Title: PRR36 – Proline-rich protein 36 in Homo sapiens [Q9H6K5]

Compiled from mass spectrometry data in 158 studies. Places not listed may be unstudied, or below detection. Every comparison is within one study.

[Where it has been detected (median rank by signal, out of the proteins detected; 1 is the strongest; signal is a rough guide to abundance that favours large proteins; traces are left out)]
* subplate; rank 250 of 830 (1 study)
* medulloblastoma tumor; rank 800 of 8300 (1 study)
* dorsal subventricular zone; rank 260 of 770 (1 study)
* lateral ganglionic eminence; rank 270 of 770 (1 study)
* motor cortex; rank 630 of 3000 (1 study)
* striatum; rank 350 of 840 (1 study)
* medial ganglionic eminence; rank 340 of 760 (1 study)
* midbrain organoids; rank 650 of 2500 (1 study)
* cortical plate; rank 670 of 2600 (1 study)
* pluripotent stem cell-derived neurons; rank 930 of 4100 (1 study)
* cerebellar white matter; rank 440 of 890 (1 study)
* induced neurons; rank 1200 of 5400 (4 studies, 1000 to 4200)
* cerebellar cortex; rank 470 of 790 (1 study)
* perirhinal cortex; rank 1200 of 4900 (1 study)
* iPSC-derived dopaminergic neurons; rank 1600 of 8800 (1 study)
* spinal cord; rank 500 of 820 (1 study)
* CA1 region of hippocampus; rank 1300 of 5300 (1 study)
* medulloblastoma; rank 1600 of 7700 (2 studies, 780 to 2500)
* T-ALL cells; rank 890 of 2100 (1 study)
* cortical neurons; rank 950 of 2200 (1 study)
* iPSC-derived cortical neurons; rank 1500 of 5500 (2 studies, 1500 to 1600)
* frontal cortex; rank 1500 of 5100 (2 studies, 1400 to 1600)
* entorhinal cortex; rank 1600 of 4800 (1 study)
* hippocampus; rank 1600 of 4200 (3 studies)
* cortical organoids; rank 1700 of 4900 (4 studies, 580 to 2500)
* hippocampal graft (Homo sapiens with Mus musculus); rank 2200 of 7600 (1 study)
* iPSC-derived neural cells; rank 2400 of 8300 (1 study)
* cerebral cortex; rank 1800 of 4600 (6 studies, 310 to 2400)
* neural stem cells; rank 2500 of 8400 (2 studies, 1500 to 3500)
* ventricular zone; rank 1400 of 2600 (1 study)
* brain; rank 2000 of 4700 (5 studies, 1300 to 2700)
* white matter; rank 2200 of 5200 (2 studies, 1800 to 2600)
* hESC-derived organoids; rank 2600 of 7200 (1 study)
* embryoid bodies; rank 2700 of 7200 (1 study)
* KCNR cells; rank 3000 of 8700 (1 study)
* middle temporal gyrus; rank 1900 of 3200 (1 study)
* MAST109 cells; rank 3100 of 8700 (1 study)
* 22Rv1 cells; rank 2400 of 5100 (4 studies, 2300 to 3100)
* premotor cortex; rank 2000 of 3700 (1 study)
* embryonic stem cells; rank 3200 of 9300 (2 studies, 2900 to 3500)
* Mast97 cells; rank 3100 of 8700 (1 study)
* cerebral organoids; rank 2800 of 6800 (5 studies, 840 to 3600)
* iPSC-derived neurons; rank 2900 of 7500 (4 studies, 1300 to 5000)
* iPSC-derived neuronal cells; rank 3000 of 7600 (1 study)
* iPS cells; rank 2900 of 7100 (2 studies, 2400 to 3400)
* substantia nigra; rank 2400 of 5000 (2 studies, 1600 to 3200)
* prefrontal cortex; rank 3200 of 8500 (1 study)
* induced pluripotent stem cells; rank 3100 of 7800 (12 studies, middle half 2000 to 3800)
* neural progenitor cells; rank 2800 of 6500 (2 studies, 2500 to 3200)
* brain organoids (Homo sapiens with Oropouche virus); rank 2600 of 5200 (1 study)
* skeletal muscle; rank 2500 of 5100 (1 study)
* frontal lobe; rank 2000 of 3000 (1 study)
* iPSC-derived midbrain dopaminergic neurons; rank 3000 of 6800 (2 studies, 2900 to 3100)
* brainstem organoids; rank 2000 of 3000 (1 study)
* Hep3B2.1-7 cells; rank 3000 of 6600 (1 study)
* stem cell-derived islets; rank 2600 of 4700 (1 study)
* double-positive cells; rank 2900 of 5800 (1 study)
* NCI-H660 cells; rank 3700 of 9500 (1 study)
* SH-SY5Y cells; rank 3500 of 8100 (8 studies, middle half 3300 to 4000)
* cerebellum; rank 2400 of 3800 (3 studies, 2200 to 2500)
* COR-L24 cells; rank 3500 of 8500 (1 study)
* neurons; rank 2900 of 5800 (1 study)
* TT cells; rank 3500 of 8100 (1 study)
* sensorimotor cortex; rank 2200 of 3200 (1 study)
* stem cell-derived cerebral organoids; rank 2900 of 5600 (1 study)
* NB1 cells; rank 3600 of 8300 (2 studies, 3300 to 3900)
* foreskin fibroblasts; rank 3800 of 9000 (1 study)
* iPSC-derived midbrain progenitor cells; rank 3300 of 6700 (1 study)
* WaGa cells (Homo sapiens with Merkel cell polyomavirus); rank 2700 of 4200 (1 study)
* temporal cortex; rank 2900 of 4800 (2 studies, 2800 to 3000)
* temporal lobe; rank 2600 of 3800 (1 study)
* telencephalic organoids; rank 3300 of 5900 (1 study)
* diffuse intrinsic pontine glioma cells; rank 2800 of 4100 (1 study)
* HAP1 cells; rank 3900 of 7600 (5 studies, 2900 to 4700)
* QBI-293 cells; rank 3700 of 7000 (1 study)
* LNCaP AI cells; rank 3700 of 6700 (1 study)
* prostate cancer cells; rank 4500 of 9600 (1 study)
* iPSC-derived cardiomyocyte differentiation culture; rank 3000 of 4400 (1 study)
* Jurkat cells; rank 4100 of 7300 (2 studies, 3800 to 4400)
* PC-3 cells; rank 4600 of 9000 (1 study)
* SNU-423 cells; rank 4000 of 6600 (1 study)
* Ishikawa cells; rank 4200 of 6800 (1 study)
* U2OS cells; rank 5000 of 9300 (2 studies, 3800 to 6200)
* Merkel cell carcinoma xenograft tumor (Homo sapiens with Mus musculus); rank 5400 of 11000 (1 study)
* differentiated neural progenitor cells; rank 4100 of 5900 (1 study)
* iPSC-derived cardiomyocytes; rank 5600 of 11000 (1 study)
* HEK293T cells; rank 4500 of 7100 (2 studies, 3200 to 5700)
* glioblastoma cells; rank 4500 of 7200 (1 study)
* LNCaP cells; rank 5000 of 8800 (1 study)
* pancreatic neuroendocrine neoplasm; rank 4600 of 7000 (1 study)
* tumor; rank 4300 of 6200 (1 study)
* HEK293 Flp-In cells; rank 5100 of 8400 (1 study)
* Flp-In 293 cells; rank 4900 of 7700 (1 study)
* MCF7 cells; rank 4900 of 7600 (4 studies, 4200 to 5800)
* A2780 cells; rank 4900 of 7300 (1 study)
* D283 Med cells; rank 5600 of 9600 (1 study)
* lung; rank 5700 of 8800 (1 study)
* KYSE-270 cells; rank 5600 of 8300 (1 study)
* MDA-MB-468 cells; rank 6800 of 11000 (1 study)
* HCT116 cells; rank 7200 of 11000 (1 study)

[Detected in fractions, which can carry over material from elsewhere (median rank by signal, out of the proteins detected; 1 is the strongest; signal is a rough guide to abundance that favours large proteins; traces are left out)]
* hippocampus, lysis buffer extract; rank 460 of 4300 (1 study)
* iPSC-derived motor neurons, synaptosomes; rank 620 of 3300 (1 study)
* fetal cortex cerebroids, soluble ECM fraction; rank 710 of 2800 (1 study)

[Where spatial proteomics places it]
* nucleus; U2OS cells, NCI-H1975 cells
* plasma membrane; fibroblasts, iNeurons

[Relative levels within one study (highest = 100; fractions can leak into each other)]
* HCC1937 cells 100, MDA-MB-453 cells 62, HCC1599 cells 59, SUM185PE cells 55, down to BT-549 cells 22
* cortical neurons 100, induced pluripotent stem cells 19, neural progenitor cells 18
* embryoid bodies 100, induced pluripotent stem cells 75, foreskin fibroblasts 19
* induced pluripotent stem cells 100, HT-29 cells 26, RKO cells 24
* KARPAS-45 cells 100, PF-382 cells 98, LC4-1 cells 91, MOLT-14 cells 88, down to COG-LL-394h cells 8
* COR-L24 cells 100, TT cells 98, KYSE-270 cells 24
* Hep3B cells 100, PH5CH hepatocytes 30, HuH-6 cells 8, HLE cells 2, down to HepG2 cells 1
* Hep3B cells 100, PH5CH cells 30, PH5CM-LTb1 cells 24, Huh-6 cells 8, down to HepG2 cells 1

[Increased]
* cortical neurons differentiated from human induced pluripotent stem cells vs neural progenitor cells differentiated from human induced pluripotent stem cells | neurons vs neural progenitor cells | 5.3x (n=6)
* 10-week cortical organoids differentiated from human induced pluripotent stem cells vs human induced pluripotent stem cells (UCLiOO017-A-1 line) | cortical organoids (IDMA medium) vs undifferentiated iPSCs | 4.7x (n=3)
* cultured human cells (FamC set) | Torin vs DMSO | 1.3x (n=4)
* human neural stem cells differentiated in culture for 14 days vs human neural stem cells in culture | 14 days of differentiation (PBS) vs undifferentiated | 1.8x (n=3)
* embryoid bodies differentiated from human hi12 iPSCs vs human hi12 induced pluripotent stem cells | embryoid bodies vs iPSCs | 1.3x (n=3)
* laser-microdissected epithelial cells from human fallopian tube lesions and high-grade serous carcinoma | invasive carcinoma vs FOXJ1-negative epithelium | 1.5x (n=6)
* human HEK293T cells | chronic heat stress 39 °C for 4 days vs 37 °C, Hsp90α knockout | 1.5x (n=3)
* human hiPSC-derived Ngn2-induced neurons vs human hiPSCs | Ngn2-induced neurons (18 days) vs hiPSCs | 1.8x (n=2)
* human iPSC-derived NGN2-induced glial-free excitatory neurons (igNeurons) differentiated from iPSCs | 9 days of differentiation vs undifferentiated iPSCs | 2.5x (n=3)
* human iPSC-derived NGN2-induced glial-free excitatory neurons (igNeurons) differentiated from iPSCs | day 40 neurons vs undifferentiated iPSCs | 3.4x (n=3)
* human iPSC-derived cells carrying doxycycline-inducible NGN2, cultured feeder-free | day 7 of neuronal induction vs undifferentiated iPSCs | 3.4x (n=3)
* human iPSC-derived cells carrying doxycycline-inducible NGN2, cultured feeder-free | day 14 of neuronal induction vs undifferentiated iPSCs | 7.3x (n=3)
* human induced pluripotent stem cells 201B7 vs human dermal fibroblasts HDF1388 in culture | iPSC 201B7 vs parental dermal fibroblasts | quantified only in iPSC (n=3)
* human KOLF2.1J iPSCs differentiated into neurons in culture | day 21 of neuronal differentiation vs undifferentiated iPSCs | 1.6x (n=5)
* human KOLF2.1J iPSCs differentiated into neurons in culture | day 28 of neuronal differentiation vs undifferentiated iPSCs | 1.8x (n=5)
* human LUHMES cells differentiated towards neurons in culture | day 15 of differentiation vs day 0, wild type | 5x (n=3)
* early-stage non-small cell lung cancer tumours | large cell neuroendocrine carcinoma vs adenocarcinoma | 1.8x (n=10)
* human ReNcell neural stem cells differentiated into neurons | day 3 vs day 0 of neuronal induction, 2D culture | 3.6x (n=2)
* human ReNcell neural stem cells differentiated into neurons | day 8 vs day 0 of neuronal induction, 2D culture | 3.3x (n=2)
* human ReNcell neural stem cells differentiated into neurons | day 18 vs day 0 of neuronal induction, 2D culture | 3.5x (n=2)
* human ReNcell neural stem cells differentiated into neurons | day 3 vs day 0 of neuronal induction, 3D culture | 2.8x (n=2); this study has 2 more such comparisons
* human SH-SY5Y neuroblastoma cells | differentiated vs undifferentiated, wild type | 1.9x (n=3)
* human SH-SY5Y neuroblastoma cells | FT671 vs DMSO, undifferentiated | 1.6x (n=3)

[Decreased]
* human 22Rv1 prostate cancer cells | long-term zinc treatment vs untreated | 3.3x (n=3)
* human 22Rv1 prostate cancer cells | PeS-9 (4 µM, 48 h) vs DMSO vehicle | 2x (n=3)
* cultured human cells | FBL knockdown vs scrambled control, 96 h | 1.5x (n=3)
* embryoid bodies differentiated from human HS980 embryonic stem cells vs human HS980 embryonic stem cells | embryoid body differentiation vs undifferentiated stem cells | 2.7x (n=3)
* human HEK293 wild-type cells | hypoxia (1% O2, 1 week) vs normoxia (21% O2) | 2.2x (n=3)
* human HMC3 microglial cells | narciclasine (24 h) vs DMSO | 3x (n=3)
* induced hepatocytes differentiated from human iPSCs in culture vs human induced pluripotent stem cells | induced hepatocytes vs iPSCs, both control | quantified only in iPSC control (n=5)
* H9 human embryonic stem cells differentiating into induced neurons by NGN2 induction | day 2 vs day 0 of neuronal differentiation | 1.9x (n=2)
* H9 human embryonic stem cells differentiating into induced neurons by NGN2 induction | day 4 vs day 0 of neuronal differentiation | 2.1x (n=2)
* H9 human embryonic stem cells differentiating into induced neurons by NGN2 induction | day 6 vs day 0 of neuronal differentiation | 1.4x (n=2)
* human induced pluripotent stem cells differentiated into keratinocytes in culture | day 17 of differentiation vs day 0 | 2.9x (n=5)
* human induced pluripotent stem cells differentiated into keratinocytes in culture | passage 0 vs day 17 of differentiation | quantified only in Day 17 (n=5)
* human KOLF2.1J iPSCs differentiated into neurons in culture | day 3 of neuronal differentiation vs undifferentiated iPSCs | 4.3x (n=5)
* human iPSC-derived (KOLF2.1J) neurons differentiated for 21 days | H1N1 (MOI 5, 5 days) vs mock infection | 1.6x (n=3)
* human iPSC-derived (KOLF2.1J) neurons differentiated for 21 days | HSV-1 (MOI 0.1, 5 days) vs mock infection | 3.2x (n=3)
* human iPSC-derived (KOLF2.1J) neurons differentiated for 21 days | HSV-1 (MOI 1, 5 days) vs mock infection | 4x (n=3)
* human iPSC-derived (KOLF2.1J) neurons differentiated for 21 days | HSV-1 (MOI 5, 5 days) vs mock infection | 3.2x (n=3)
* human LNCaP cells | compound T (48 h) vs DMSO | 1.7x (n=3)
* human MCF-7 breast cancer cells | FGF2 (24 h) vs control | 1.6x (n=3)
* human MCF-7 breast cancer cells | FGF4 (24 h) vs control | 1.8x (n=3)
* human MCF7 breast cancer cells | STARD7 shRNA knockdown vs control shRNA | 3.1x (n=3)
* human MDA-MB-231 breast cancer cells | WEHI-092 (6 h) vs DMSO | quantified only in control 6 h (n=5)
* human NCI-H660 cells | compound T (48 h) vs DMSO | 2.1x (n=3)
* pancreatic cells differentiated in vitro from human embryonic stem cell line HUES8 | day 59 duct-like organoids vs day 13 pancreatic progenitors | 1.6x (n=3)
* human SW620 colorectal adenocarcinoma cells vs human SW480 colorectal adenocarcinoma cells | SW620 vs SW480 cells | 1.3x (n=3)
* human U2OS osteosarcoma cells | Nutlin-3a (24 h) vs DMSO, in parental cells | 1.9x (n=10)
* human WERI-RB1 retinoblastoma cells | etoposide-resistant WERI-ETOR vs parental WERI-RB1 | 3.4x (n=5)

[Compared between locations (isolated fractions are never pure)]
* cortical brain tissue of healthy adult humans | isolated cerebral vessels vs bulk cortical tissue | quantified only in Bulk tissue (n=4)
* microdissected layers of human developing neocortex | cortical plate vs ventricular zone | 2.5x higher (n=4, technical repeats)
* Homo sapiens | fibroblasts vs iPSCs | 3.8x lower (n=3)
* Homo sapiens | foreskin fibroblasts vs H9 embryonic stem cells | 1.4x lower (n=3)
* Homo sapiens | HLE cells vs PH5CH hepatocytes | 14x lower (n=3)
* Homo sapiens | HT-29 cells vs iPSCs | 3.7x lower (n=3)
* Homo sapiens iPSC-derived cortical neurons | neurites vs somata, wild-type ZNF804A | 3x higher (n=5)
* sorted cells of the IDH1-mutant astrocytoma-derived line LGG275 after growth factor withdrawal | CD44-negative GLAST-negative oligodendrocyte-like cells vs CD44-positive GLAST-positive astrocyte-like cells | 1.8x higher (n=3)
* Homo sapiens | RKO cells vs iPSCs | 4.1x lower (n=3)

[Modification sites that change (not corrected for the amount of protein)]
* S110 phosphorylation (Q9H6K5): human liver cancer cells | PIM3 overexpression vs control | 2.2x higher (n=3)
* S116 phosphorylation (Q9H6K5): human pluripotent stem cells differentiating into cerebral organoids | 4 days vs 0 min of differentiation | 1.4x lower (n=4)
* S116 phosphorylation (Q9H6K5): human SW837 colorectal cancer cells | MRTX1257 (72 h) vs DMSO | 1.3x higher (n=4)
* S1310 phosphorylation (Q9H6K5): human BT-474 cells | 10% serum (10 min) vs untreated | 2.4x higher (n=4)
* S1310 phosphorylation (Q9H6K5): human DLD-1 cells | 10% serum (10 min) vs untreated | 11x higher (n=4)
* S1310 phosphorylation (Q9H6K5): human HepG2 cells | 10% serum (10 min) vs untreated | 4.3x higher (n=4)
* S173 phosphorylation (Q9H6K5): human DLD-1 cells | 10% serum (10 min) vs untreated | 3.1x lower (n=4)
* S173 phosphorylation (Q9H6K5): human SH-SY5Y neuroblastoma cells, serum-starved for 4 h | 1Ins analog (10 nM, 15 min) vs unstimulated | 2x lower (n=6)
* S208 phosphorylation (Q9H6K5): human OVCAR5 ovarian cancer cells | cisplatin for 24 h vs untreated, V5-CT45 cells | 1.8x lower (n=4)
* S221 phosphorylation (Q9H6K5): human DLD-1 cells | 10% serum (10 min) vs untreated | 3.1x lower (n=4)
* S221 phosphorylation (Q9H6K5): human SH-SY5Y neuroblastoma cells, serum-starved for 4 h | 1Ins analog (10 nM, 15 min) vs unstimulated | 1.9x lower (n=6)
* S251 phosphorylation (Q9H6K5): human DLD-1 cells | 10% serum (10 min) vs untreated | 3.7x lower (n=4)
* S251 phosphorylation (Q9H6K5): human pluripotent stem cells differentiating into cerebral organoids | 4 days vs 0 min of differentiation | 1.7x lower (n=4)
* S251 phosphorylation (Q9H6K5): human pluripotent stem cells differentiating into cerebral organoids | 8 days vs 0 min of differentiation | 1.5x lower (n=4)
* S32 phosphorylation (Q9H6K5): human pluripotent stem cells differentiating into cerebral organoids | 4 days vs 0 min of differentiation | 1.7x lower (n=4)
* S32 phosphorylation (Q9H6K5): human pluripotent stem cells differentiating into cerebral organoids | 8 days vs 0 min of differentiation | 1.5x lower (n=4)
* T1082 phosphorylation (Q9H6K5): human DLD-1 cells | 10% serum (10 min) vs untreated | 2.2x higher (n=4)
* T1082 phosphorylation (Q9H6K5): human ML-1 cells | 10% serum (10 min) vs untreated | 3x higher (n=4)
* T1082 phosphorylation (Q9H6K5): human WTC11 induced pluripotent stem cells in pluripotency medium | hypertonic shock for 5 min vs untreated control | 4.2x higher (n=4)